Amuc_2102 (cysteine-S-conjugate beta-lyase), Akkermansia muciniphila

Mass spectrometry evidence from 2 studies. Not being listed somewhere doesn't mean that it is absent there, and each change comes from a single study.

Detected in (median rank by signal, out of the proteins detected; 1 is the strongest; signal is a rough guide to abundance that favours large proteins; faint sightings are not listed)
cultured cells | #990 of 1500 (1 study)
feces (Mus musculus with Bacteroides caecimuris with Akkermansia muciniphila) | #2400 of 3900 (1 study)

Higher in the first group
feces of gnotobiotic mice colonized with Bacteroides caecimuris; added Akkermansia muciniphila vs Bacteroides caecimuris alone, in control mice: quantified only in wild type, +Akkermansia (n=6)